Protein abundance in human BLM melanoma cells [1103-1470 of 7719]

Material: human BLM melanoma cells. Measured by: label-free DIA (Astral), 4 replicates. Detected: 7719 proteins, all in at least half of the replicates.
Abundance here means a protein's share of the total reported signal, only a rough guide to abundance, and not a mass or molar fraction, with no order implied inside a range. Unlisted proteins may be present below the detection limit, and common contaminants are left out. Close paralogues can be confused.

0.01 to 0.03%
symbol	accession	protein name
AASDHPPT	Q9NRN7	L-aminoadipate-semialdehyde dehydrogenase-phosphopantetheinyl transferase
ABCF1	Q8NE71	ATP-binding cassette sub-family F member 1
ACAD9	Q9H845	Complex I assembly factor ACAD9, mitochondrial
ACADVL	P49748	Very long-chain specific acyl-CoA dehydrogenase, mitochondrial
ACO1	P21399	Cytoplasmic aconitate hydratase
ACO2	Q99798	Aconitate hydratase, mitochondrial
ACP1	P24666	Low molecular weight phosphotyrosine protein phosphatase
ACSL4	O60488	Long-chain-fatty-acid--CoA ligase 4
ACTR1A	P61163	Alpha-centractin
ADRM1	Q16186	Proteasomal ubiquitin receptor ADRM1
AGPS	O00116	Alkyldihydroxyacetonephosphate synthase, peroxisomal
AIFM1	O95831	Apoptosis-inducing factor 1, mitochondrial
AK1	P00568	Adenylate kinase isoenzyme 1
AKT1S1	Q96B36	Proline-rich AKT1 substrate 1
ALCAM	Q13740	CD166 antigen
AP2A2	O94973	AP-2 complex subunit alpha-2
APEH	P13798	Acylamino-acid-releasing enzyme
APRT	P07741	Adenine phosphoribosyltransferase
ARF5	P84085	ADP-ribosylation factor 5
ARF6	P62330	ADP-ribosylation factor 6
ARFGAP1	Q8N6T3	ADP-ribosylation factor GTPase-activating protein 1
ARHGEF1	Q92888	Rho guanine nucleotide exchange factor 1
ARHGEF2	Q92974	Rho guanine nucleotide exchange factor 2
ARL1	P40616	ADP-ribosylation factor-like protein 1
ARL6IP1	Q15041	ADP-ribosylation factor-like protein 6-interacting protein 1
ARL8B/ARL8A	Q9NVJ2	ADP-ribosylation factor-like protein 8B
ATP1B3	P54709	Sodium/potassium-transporting ATPase subunit beta-3
ATP5ME	P56385	ATP synthase F(0) complex subunit e, mitochondrial
ATP6V1B2	P21281	V-type proton ATPase subunit B, brain isoform
ATXN10	Q9UBB4	Ataxin-10
B2M	P61769	Beta-2-microglobulin
BAG6	P46379	Large proline-rich protein BAG6
BCCIP	Q9P287	BRCA2 and CDKN1A-interacting protein
BOLA2	Q9H3K6	BolA-like protein 2
BPNT1	O95861	3'(2'),5'-bisphosphate nucleotidase 1
BRCC3	P46736	Lys-63-specific deubiquitinase BRCC36
C11orf68	Q9H3H3	UPF0696 protein C11orf68
C11orf98	E9PRG8	Uncharacterized protein C11orf98
C19orf53	Q9UNZ5	Leydig cell tumor 10 kDa protein homolog
C8orf33	Q9H7E9	UPF0488 protein C8orf33
C9orf78	Q9NZ63	Splicing factor C9orf78
CAD	P27708	Multifunctional protein CAD
CAPN1	P07384	Calpain-1 catalytic subunit
CBFB	Q13951	Core-binding factor subunit beta
CCDC12	Q8WUD4	Coiled-coil domain-containing protein 12
CCDC47	Q96A33	PAT complex subunit CCDC47
CCDC50	Q8IVM0	Coiled-coil domain-containing protein 50
CD9	P21926	CD9 antigen
CEBPZ	Q03701	CCAAT/enhancer-binding protein zeta
CETN2	P41208	Centrin-2
CFL2	Q9Y281	Cofilin-2
CHLSN	Q9BRJ6	Protein cholesin
CIAPIN1	Q6FI81	Anamorsin
CKS2	P33552	Cyclin-dependent kinases regulatory subunit 2
CLINT1	Q14677	Clathrin interactor 1
CMAS	Q8NFW8	N-acylneuraminate cytidylyltransferase
CNPY2	Q9Y2B0	Protein canopy homolog 2
COPS2	P61201	COP9 signalosome complex subunit 2
COPS5	Q92905	COP9 signalosome complex subunit 5
COPS6	Q7L5N1	COP9 signalosome complex subunit 6
COPZ1	P61923	Coatomer subunit zeta-1
COX16	Q9P0S2	Cytochrome c oxidase assembly protein COX16 homolog, mitochondrial
COX5A	P20674	Cytochrome c oxidase subunit 5A, mitochondrial
COX5B	P10606	Cytochrome c oxidase subunit 5B, mitochondrial
CPSF7	Q8N684	Cleavage and polyadenylation specificity factor subunit 7
CRK	P46108	Adapter molecule crk
CSNK1A1	P48729	Casein kinase I isoform alpha
CSNK2A2	P19784	Casein kinase II subunit alpha'
CSNK2A3/CSNK2A1	Q8NEV1	Casein kinase II subunit alpha 3
CSTF1	Q05048	Cleavage stimulation factor subunit 1
CSTF2T	Q9H0L4	Cleavage stimulation factor subunit 2 tau variant
CSTF3	Q12996	Cleavage stimulation factor subunit 3
CTSA	P10619	Lysosomal protective protein
CTSZ	Q9UBR2	Cathepsin Z
CUL1	Q13616	Cullin-1
CUL2	Q13617	Cullin-2
CZIB	Q9NWV4	CXXC motif containing zinc binding protein
DAD1	P61803	Dolichyl-diphosphooligosaccharide--protein glycosyltransferase subunit DAD1
DCK	P27707	Deoxycytidine kinase
DCTN1	Q14203	Dynactin subunit 1
DCTN2	Q13561	Dynactin subunit 2
DDX19A/DDX19B	Q9NUU7	ATP-dependent RNA helicase DDX19A
DDX24	Q9GZR7	ATP-dependent RNA helicase DDX24
DDX46	Q7L014	Probable ATP-dependent RNA helicase DDX46
DENR	O43583	Density-regulated protein
DFFA	O00273	DNA fragmentation factor subunit alpha
DHX30	Q7L2E3	ATP-dependent RNA helicase DHX30
DHX35	Q9H5Z1	Probable ATP-dependent RNA helicase DHX35
DNAJC7	Q99615	DnaJ homolog subfamily C member 7
DNMT1	P26358	DNA (cytosine-5)-methyltransferase 1
DNPEP	Q9ULA0	Aspartyl aminopeptidase
DPYSL3	Q14195	Dihydropyrimidinase-related protein 3
DRAP1	Q14919	Dr1-associated corepressor
DRG1	Q9Y295	Developmentally-regulated GTP-binding protein 1
DUSP3	P51452	Dual specificity protein phosphatase 3
DYNC1LI2	O43237	Cytoplasmic dynein 1 light intermediate chain 2
DYNLL1	P63167	Dynein light chain 1, cytoplasmic
EEF1E1	O43324	Eukaryotic translation elongation factor 1 epsilon-1
EGFR	P00533	Epidermal growth factor receptor
EHD4	Q9H223	EH domain-containing protein 4
EIF1/EIF1B	P41567	Eukaryotic translation initiation factor 1
EIF2AK2	P19525	Interferon-induced, double-stranded RNA-activated protein kinase
EIF2B1	Q14232	Translation initiation factor eIF2B subunit alpha
EIF2B2	P49770	Translation initiation factor eIF2B subunit beta
EIF3A	Q14152	Eukaryotic translation initiation factor 3 subunit A
EMG1	Q92979	Ribosomal RNA small subunit methyltransferase NEP1
EPB41L2	O43491	Band 4.1-like protein 2
EPHA2	P29317	Ephrin type-A receptor 2
ERLIN2	O94905	Erlin-2
ERP44	Q9BS26	Endoplasmic reticulum resident protein 44
ESYT1	Q9BSJ8	Extended synaptotagmin-1
EXOSC4	Q9NPD3	Exosome complex component RRP41
EXOSC7	Q15024	Exosome complex component RRP42
FERMT2	Q96AC1	Fermitin family homolog 2
FHL2	Q14192	Four and a half LIM domains protein 2
FKBP10	Q96AY3	Peptidyl-prolyl cis-trans isomerase FKBP10
FLII	Q13045	Protein flightless-1 homolog
GABARAP	O95166	Gamma-aminobutyric acid receptor-associated protein
GALE	Q14376	UDP-glucose 4-epimerase
GAR1	Q9NY12	H/ACA ribonucleoprotein complex subunit 1
GBA1	P04062	Lysosomal acid glucosylceramidase
GCLC	P48506	Glutamate--cysteine ligase catalytic subunit
GEMIN5	Q8TEQ6	Gem-associated protein 5
GET3	O43681	ATPase GET3
GFPT1	Q06210	Glutamine--fructose-6-phosphate aminotransferase [isomerizing] 1
GNAS	Q5JWF2	Guanine nucleotide-binding protein G(s) subunit alpha isoforms XLas
GNB2	P62879	Guanine nucleotide-binding protein G(I)/G(S)/G(T) subunit beta-2
GNL3L	Q9NVN8	Guanine nucleotide-binding protein-like 3-like protein
GORASP2	Q9H8Y8	Golgi reassembly-stacking protein 2
GPATCH4	Q5T3I0	G patch domain-containing protein 4
GPD2	P43304	Glycerol-3-phosphate dehydrogenase, mitochondrial
GPRC5A	Q8NFJ5	Retinoic acid-induced protein 3
GPS1	Q13098	COP9 signalosome complex subunit 1
GRB2	P62993	Growth factor receptor-bound protein 2
GRPEL1	Q9HAV7	GrpE protein homolog 1, mitochondrial
GRWD1	Q9BQ67	Glutamate-rich WD repeat-containing protein 1
GTF2F2	P13984	General transcription factor IIF subunit 2
H1-3	P16402	Histone H1.3
HACD3	Q9P035	Very-long-chain (3R)-3-hydroxyacyl-CoA dehydratase 3
HAT1	O14929	Histone acetyltransferase type B catalytic subunit
HCCS	P53701	Holocytochrome c-type synthase
HDAC1	Q13547	Histone deacetylase 1
HEXB	P07686	Beta-hexosaminidase subunit beta
HMGB3	O15347	High mobility group protein B3
HMGN4	O00479	High mobility group nucleosome-binding domain-containing protein 4
HNRNPUL1	Q9BUJ2	Heterogeneous nuclear ribonucleoprotein U-like protein 1
HSD17B10	Q99714	3-hydroxyacyl-CoA dehydrogenase type-2
HSD17B11	Q8NBQ5	Estradiol 17-beta-dehydrogenase 11
HSD17B12	Q53GQ0	Very-long-chain 3-oxoacyl-CoA reductase
HYOU1	Q9Y4L1	Hypoxia up-regulated protein 1
IDH2	P48735	Isocitrate dehydrogenase [NADP], mitochondrial
IDH3A	P50213	Isocitrate dehydrogenase [NAD] subunit alpha, mitochondrial
IFI16	Q16666	Gamma-interferon-inducible protein 16
ILKAP	Q9H0C8	Integrin-linked kinase-associated serine/threonine phosphatase 2C
IPO4	Q8TEX9	Importin-4
IRGQ	Q8WZA9	Immunity-related GTPase family Q protein
ISG15	P05161	Ubiquitin-like protein ISG15
IST1	P53990	IST1 homolog
ITGA4	P13612	Integrin alpha-4
JAGN1	Q8N5M9	Protein jagunal homolog 1
KATNAL2	Q8IYT4	Katanin p60 ATPase-containing subunit A-like 2
KTN1	Q86UP2	Kinectin
LGALS3BP	Q08380	Galectin-3-binding protein
LLPH	Q9BRT6	Protein LLP homolog
LMAN2	Q12907	Vesicular integral-membrane protein VIP36
LRPAP1	P30533	Alpha-2-macroglobulin receptor-associated protein
LRRFIP1	Q32MZ4	Leucine-rich repeat flightless-interacting protein 1
LSG1	Q9H089	Large subunit GTPase 1 homolog
LSM14A	Q8ND56	Protein LSM14 homolog A
LSM4	Q9Y4Z0	U6 snRNA-associated Sm-like protein LSm4
LSM8	O95777	U6 snRNA-associated Sm-like protein LSm8
LUC7L2	Q9Y383	Putative RNA-binding protein Luc7-like 2
LYAR	Q9NX58	Cell growth-regulating nucleolar protein
LZIC	Q8WZA0	Protein LZIC
M6PR	P20645	Cation-dependent mannose-6-phosphate receptor
MACF1	Q9UPN3	Microtubule-actin cross-linking factor 1, isoforms 1/2/3/4/5
MAGEA10	P43363	Melanoma-associated antigen 10
MAP1B	P46821	Microtubule-associated protein 1B
MAP2K2	P36507	Dual specificity mitogen-activated protein kinase kinase 2
MAPK1	P28482	Mitogen-activated protein kinase 1
MAT2B	Q9NZL9	Methionine adenosyltransferase 2 subunit beta
MBOAT7	Q96N66	Membrane-bound acylglycerophosphatidylinositol O-acyltransferase MBOAT7
MCTS1/MCTS2	Q9ULC4	Malignant T-cell-amplified sequence 1
MEMO1	Q9Y316	Protein MEMO1
MESD	Q14696	LRP chaperone MESD
METTL1	Q9UBP6	tRNA (guanine-N(7)-)-methyltransferase
MOB1A/MOB1B	Q9H8S9	MOB kinase activator 1A
MRPL1	Q9BYD6	Large ribosomal subunit protein uL1m
MRPL11	Q9Y3B7	Large ribosomal subunit protein uL11m
MRPS18B	Q9Y676	Small ribosomal subunit protein mS40
MRPS23	Q9Y3D9	Small ribosomal subunit protein mS23
MRPS26	Q9BYN8	Small ribosomal subunit protein mS26
MRPS33	Q9Y291	Small ribosomal subunit protein mS33
MRPS9	P82933	Small ribosomal subunit protein uS9m
MSH2	P43246	DNA mismatch repair protein Msh2
MTDH	Q86UE4	Protein LYRIC
MTHFD2	P13995	Bifunctional methylenetetrahydrofolate dehydrogenase/cyclohydrolase, mitochondrial
MVD	P53602	Diphosphomevalonate decarboxylase
MYH14	Q7Z406	Myosin-14
NAXE	Q8NCW5	NAD(P)H-hydrate epimerase
NCAPD2	Q15021	Condensin complex subunit 1
NCEH1	Q6PIU2	Neutral cholesterol ester hydrolase 1
NDUFA10	O95299	NADH dehydrogenase [ubiquinone] 1 alpha subcomplex subunit 10, mitochondrial
NDUFS2	O75306	NADH dehydrogenase [ubiquinone] iron-sulfur protein 2, mitochondrial
NDUFS3	O75489	NADH dehydrogenase [ubiquinone] iron-sulfur protein 3, mitochondrial
NDUFS6	O75380	NADH dehydrogenase [ubiquinone] iron-sulfur protein 6, mitochondrial
NDUFS7	O75251	NADH dehydrogenase [ubiquinone] iron-sulfur protein 7, mitochondrial
NGDN	Q8NEJ9	Neuroguidin
NHP2	Q9NX24	H/ACA ribonucleoprotein complex subunit 2
NIFK	Q9BYG3	MKI67 FHA domain-interacting nucleolar phosphoprotein
NMT1	P30419	Glycylpeptide N-tetradecanoyltransferase 1
NOB1	Q9ULX3	RNA-binding protein NOB1
NOPCHAP1	Q8N5I9	NOP protein chaperone 1
NPC2	P61916	NPC intracellular cholesterol transporter 2
NRDC	O43847	Nardilysin
NSDHL	Q15738	Sterol-4-alpha-carboxylate 3-dehydrogenase, decarboxylating
NSFL1C	Q9UNZ2	NSFL1 cofactor p47
NT5E	P21589	5'-nucleotidase
NUP155	O75694	Nuclear pore complex protein Nup155
NUP205	Q92621	Nuclear pore complex protein Nup205
NUP37	Q8NFH4	Nucleoporin Nup37
OPA1	O60313	Dynamin-like GTPase OPA1, mitochondrial
OXSR1	O95747	Serine/threonine-protein kinase OSR1
P3H2	Q8IVL5	Prolyl 3-hydroxylase 2
PAK2	Q13177	Serine/threonine-protein kinase PAK 2
PARVA	Q9NVD7	Alpha-parvin
PBDC1	Q9BVG4	Protein PBDC1
PDCD10	Q9BUL8	Programmed cell death protein 10
PDHB	P11177	Pyruvate dehydrogenase E1 component subunit beta, mitochondrial
PDLIM7	Q9NR12	PDZ and LIM domain protein 7
PFDN4	Q9NQP4	Prefoldin subunit 4
PFKM	P08237	ATP-dependent 6-phosphofructokinase, muscle type
PGM1	P36871	Phosphoglucomutase-1
PGM3	O95394	Phosphoacetylglucosamine mutase
PGRMC1	O00264	Membrane-associated progesterone receptor component 1
PGRMC2	O15173	Membrane-associated progesterone receptor component 2
PHPT1	Q9NRX4	14 kDa phosphohistidine phosphatase
PIN1	Q13526	Peptidyl-prolyl cis-trans isomerase NIMA-interacting 1
PIN4	Q9Y237	Peptidyl-prolyl cis-trans isomerase NIMA-interacting 4
PMPCA	Q10713	Mitochondrial-processing peptidase subunit alpha
PODXL	O00592	Podocalyxin
POFUT1	Q9H488	GDP-fucose protein O-fucosyltransferase 1
POLE3	Q9NRF9	DNA polymerase epsilon subunit 3
POLR1A	O95602	DNA-directed RNA polymerase I subunit RPA1
POLR2E	P19388	DNA-directed RNA polymerases I, II, and III subunit RPABC1
POLR2L	P62875	DNA-directed RNA polymerases I, II, and III subunit RPABC5
PPAN	Q9NQ55	Suppressor of SWI4 1 homolog
PPID	Q08752	Peptidyl-prolyl cis-trans isomerase D
PPIH	O43447	Peptidyl-prolyl cis-trans isomerase H
PPP1CC	P36873	Serine/threonine-protein phosphatase PP1-gamma catalytic subunit
PPP1R18	Q6NYC8	Phostensin
PPP2R2A	P63151	Serine/threonine-protein phosphatase 2A 55 kDa regulatory subunit B alpha isoform
PPP3CA	Q08209	Protein phosphatase 3 catalytic subunit alpha
PRKAR1A	P10644	cAMP-dependent protein kinase type I-alpha regulatory subunit
PRMT5	O14744	Protein arginine N-methyltransferase 5
PRPF31	Q8WWY3	U4/U6 small nuclear ribonucleoprotein Prp31
PRPF6	O94906	Pre-mRNA-processing factor 6
PSMD5	Q16401	26S proteasome non-ATPase regulatory subunit 5
PSMD9	O00233	26S proteasome non-ATPase regulatory subunit 9
PSMG1	O95456	Proteasome assembly chaperone 1
PSMG2	Q969U7	Proteasome assembly chaperone 2
PTGES2	Q9H7Z7	Prostaglandin E synthase 2
PTPA	Q15257	Serine/threonine-protein phosphatase 2A activator
PTPN11	Q06124	Tyrosine-protein phosphatase non-receptor type 11
PUM3	Q15397	Pumilio homolog 3
PURA	Q00577	Transcriptional activator protein Pur-alpha
RAB33B	Q9H082	Ras-related protein Rab-33B
RAD23A	P54725	UV excision repair protein RAD23 homolog A
RALA	P11233	Ras-related protein Ral-A
RANBP2	P49792	E3 SUMO-protein ligase RanBP2
RAP1GDS1	P52306	Rap1 GTPase-GDP dissociation stimulator 1
RBBP4	Q09028	Histone-binding protein RBBP4
RDH14	Q9HBH5	Retinol dehydrogenase 14
RELA	Q04206	Transcription factor p65
RFC3	P40938	Replication factor C subunit 3
RIC8A	Q9NPQ8	Chaperone Ric-8A
RIDA	P52758	2-iminobutanoate/2-iminopropanoate deaminase
RIPK1	Q13546	Receptor-interacting serine/threonine-protein kinase 1
RNF114	Q9Y508	E3 ubiquitin-protein ligase RNF114
RNMT	O43148	mRNA cap guanine-N(7) methyltransferase
ROCK1	Q13464	Rho-associated protein kinase 1
RPL36A	P83881	Large ribosomal subunit protein eL42
RPS26	P62854	Small ribosomal subunit protein eS26
RPS27L	Q71UM5	Ribosomal protein eS27-like
RRP1	P56182	Ribosomal RNA processing protein 1 homolog A
RRP9	O43818	U3 small nucleolar RNA-interacting protein 2
S100A10	P60903	Protein S100-A10
SACM1L	Q9NTJ5	Phosphatidylinositol-3-phosphatase SAC1
SAFB	Q15424	Scaffold attachment factor B1
SAMHD1	Q9Y3Z3	Deoxynucleoside triphosphate triphosphohydrolase SAMHD1
SART3	Q15020	Spliceosome associated factor 3, U4/U6 recycling protein
SCARB2	Q14108	Lysosome membrane protein 2
SCD	O00767	Stearoyl-CoA desaturase
SCD5	Q86SK9	Stearoyl-CoA desaturase 5
SCP2	P22307	Sterol carrier protein 2
SDF4	Q9BRK5	45 kDa calcium-binding protein
SEC23B	Q15437	Protein transport protein Sec23B
SERF2	P84101	Small EDRK-rich factor 2
SF1	Q15637	Splicing factor 1
SF3A2	Q15428	Splicing factor 3A subunit 2
SH3GL1	Q99961	Endophilin-A2
SLC25A1	P53007	Tricarboxylate transport protein, mitochondrial
SLC25A11	Q02978	Mitochondrial 2-oxoglutarate/malate carrier protein
SMARCA5	O60264	SWI/SNF-related matrix-associated actin-dependent regulator of chromatin subfamily A member 5
SMC1A	Q14683	Structural maintenance of chromosomes protein 1A
SNRPC	P09234	U1 small nuclear ribonucleoprotein C
SNX2	O60749	Sorting nexin-2
SNX6	Q9UNH7	Sorting nexin-6
SOD2	P04179	Superoxide dismutase [Mn], mitochondrial
SPCS2	Q15005	Signal peptidase complex subunit 2
SPTBN1	Q01082	Spectrin beta chain, non-erythrocytic 1
SRP54	P61011	Signal recognition particle subunit SRP54
SRP72	O76094	Signal recognition particle subunit SRP72
SRRM1	Q8IYB3	Serine/arginine repetitive matrix protein 1
SRRT	Q9BXP5	Serrate RNA effector molecule homolog
SSR1	P43307	Translocon-associated protein subunit alpha
STAT1	P42224	Signal transducer and activator of transcription 1-alpha/beta
STAT3	P40763	Signal transducer and activator of transcription 3
STAU1	O95793	Double-stranded RNA-binding protein Staufen homolog 1
STRBP	Q96SI9	Spermatid perinuclear RNA-binding protein
STRN3	Q13033	Striatin-3
SUGT1	Q9Y2Z0	Protein SGT1 homolog
SUPT5H	O00267	Transcription elongation factor SPT5
SYNJ2BP	P57105	Synaptojanin-2-binding protein
TATDN1	Q6P1N9	Deoxyribonuclease TATDN1
TBL1XR1	Q9BZK7	F-box-like/WD repeat-containing protein TBL1XR1
TCERG1	O14776	Transcription elongation regulator 1
THOC3	Q96J01	THO complex subunit 3
TIAL1	Q01085	Nucleolysin TIAR
TIMM44	O43615	Mitochondrial import inner membrane translocase subunit TIM44
TK1	P04183	Thymidine kinase, cytosolic
TM9SF4	Q92544	Transmembrane 9 superfamily member 4
TMCO1	Q9UM00	Calcium load-activated calcium channel
TMED4	Q7Z7H5	Transmembrane emp24 domain-containing protein 4
TMED9	Q9BVK6	Transmembrane emp24 domain-containing protein 9
TMEM33	P57088	Transmembrane protein 33
TMOD3	Q9NYL9	Tropomodulin-3
TMPO	P42166	Lamina-associated polypeptide 2, isoform alpha
TOMM20	Q15388	Mitochondrial import receptor subunit TOM20 homolog
TOP2B	Q02880	DNA topoisomerase 2-beta
TPX2	Q9ULW0	Targeting protein for Xklp2
TRAPPC3	O43617	Trafficking protein particle complex subunit 3
TRMT10C	Q7L0Y3	tRNA methyltransferase 10 homolog C
TSFM	P43897	Elongation factor Ts, mitochondrial
TSPAN3	O60637	Tetraspanin-3
TWF1	Q12792	Twinfilin-1
TXNDC12	O95881	Thioredoxin domain-containing protein 12
TXNDC9	O14530	Thioredoxin domain-containing protein 9
U2SURP	O15042	U2 snRNP-associated SURP motif-containing protein
UBE2K	P61086	Ubiquitin-conjugating enzyme E2 K
UBXN1	Q04323	UBX domain-containing protein 1
UCHL5	Q9Y5K5	Ubiquitin carboxyl-terminal hydrolase isozyme L5
UCK2	Q9BZX2	Uridine-cytidine kinase 2
UGDH	O60701	UDP-glucose 6-dehydrogenase
UGP2	Q16851	UTP--glucose-1-phosphate uridylyltransferase
UMPS	P11172	Uridine 5'-monophosphate synthase
UPF1	Q92900	Regulator of nonsense transcripts 1
UQCRH	P07919	Cytochrome b-c1 complex subunit 6, mitochondrial
UQCRQ	O14949	Cytochrome b-c1 complex subunit 8
USP15	Q9Y4E8	Ubiquitin carboxyl-terminal hydrolase 15
USP7	Q93009	Ubiquitin carboxyl-terminal hydrolase 7
UTP15	Q8TED0	U3 small nucleolar RNA-associated protein 15 homolog
VAMP7	P51809	Vesicle-associated membrane protein 7
XRN2	Q9H0D6	5'-3' exoribonuclease 2
YKT6	O15498	Synaptobrevin homolog YKT6
ZC3H15	Q8WU90	Zinc finger CCCH domain-containing protein 15
ZRANB2	O95218	Zinc finger Ran-binding domain-containing protein 2
ZYX	Q15942	Zyxin